## anon-WO0172774.138 – GM09977p, Drosophila melanogaster [Q9VSC5]

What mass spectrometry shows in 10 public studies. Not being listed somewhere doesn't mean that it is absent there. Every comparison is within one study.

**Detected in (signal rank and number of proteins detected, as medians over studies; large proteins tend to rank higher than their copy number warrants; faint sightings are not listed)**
  testis; rank 400 of 5700 (1 study)
  S2R+ cells; rank 520 of 4200 (1 study)
  S2 cells (Drosophila melanogaster with Cricket paralysis virus); rank 540 of 1400 (1 study)
  S2 cells; rank 570 of 1400 (1 study)
  prepupa; rank 1400 of 6900 (1 study)
  head; rank 1300 of 5100 (2 studies, 970 to 1600)
  larva; rank 1700 of 5100 (2 studies, 1100 to 2300)
  flight muscle; rank 1300 of 2200 (1 study)

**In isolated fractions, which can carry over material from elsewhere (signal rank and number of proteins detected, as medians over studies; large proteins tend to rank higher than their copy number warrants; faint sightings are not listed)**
  L2-4 cells, cytoplasm; rank 400 of 3300 (1 study)
  L2-4 cells, soluble nuclear extract; rank 480 of 3800 (1 study)
  L2-4 cells, chromatin; rank 470 of 3400 (1 study)
  L2-4 cells, membranes; rank 520 of 3900 (1 study)

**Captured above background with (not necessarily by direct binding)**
  cytosolic V5-TurboID vs lacZ without TurboID [NeutrAvidin pull-downs of biotinylated proteins from fat body of Drosophila melanogaster larvae 6 h after wing imaginal disc ablation]: quantified only in cytosolic V5-TurboID (n=3)
  Golgi Mgat2-TurboID vs lacZ without TurboID [NeutrAvidin pull-downs of biotinylated proteins from fat body of non-ablated Drosophila melanogaster larvae, sampled at the 6 h time point]: quantified only in Golgi Mgat2-TurboID (n=3)